## Sus scrofa STOML2 Stomatin like 2

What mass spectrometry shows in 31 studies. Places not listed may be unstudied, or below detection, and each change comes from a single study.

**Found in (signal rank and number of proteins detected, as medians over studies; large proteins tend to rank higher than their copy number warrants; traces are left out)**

• oocytes — no. 100 of 1700 (1 study)
• anterior pituitary cells — no. 210 of 6400 (1 study)
• pancreatic ductal organoids — no. 500 of 8300 (1 study)
• granulosa cells — no. 430 of 3700 (2 studies, 260 to 600)
• cecum — no. 430 of 3500 (1 study)
• proximal colon — no. 530 of 3500 (1 study)
• endometrium — no. 710 of 5100 (1 study)
• IPEC-J2 cells — no. 470 of 2000 (1 study)
• distal colon — no. 650 of 3200 (1 study)
• IPEC-J2 cells (Sus scrofa with Salmonella enterica) — no. 520 of 2100 (1 study)
• duodenum — no. 740 of 3500 (1 study)
• liver — no. 820 of 3700 (2 studies, 510 to 1100)
• cerebral cortex — no. 950 of 4600 (1 study)
• jejunum — no. 880 of 3500 (1 study)
• ileum — no. 880 of 3300 (1 study)
• pancreas — no. 1300 of 6500 (2 studies, 960 to 1700)
• heart left ventricle — no. 1000 of 3500 (1 study)
• stomach pylorus — no. 960 of 3000 (1 study)
• sperm — no. 680 of 1500 (2 studies, 570 to 790)
• caudate nucleus — no. 1300 of 5100 (1 study)
• sperm — no. 720 of 1700 (1 study)
• peripheral blood mononuclear cells — no. 940 of 2800 (1 study)
• kidney — no. 1000 of 3300 (1 study)
• small intestine submucosa — no. 660 of 1300 (1 study)
• stomach fundus — no. 900 of 2400 (1 study)
• artery — no. 870 of 2100 (1 study)
• breast — no. 960 of 2200 (1 study)
• lung lower lobe — no. 1200 of 3200 (1 study)
• lung — no. 1400 of 4200 (2 studies, 1400 to 1500)
• heart — no. 830 of 1400 (1 study)
• glomerulus — no. 840 of 1400 (1 study)
• lung upper lobe — no. 1200 of 2900 (1 study)
• longissimus dorsi muscle — no. 1700 of 5100 (1 study)
• vocal fold — no. 970 of 1600 (1 study)
• lung — no. 1700 of 4600 (1 study)
• skeletal muscle — no. 1500 of 3000 (1 study)
• pituitary gland — no. 2400 of 6400 (1 study)
• airway leukocytes — no. 1500 of 2400 (1 study)
• heart — no. 1600 of 2400 (1 study)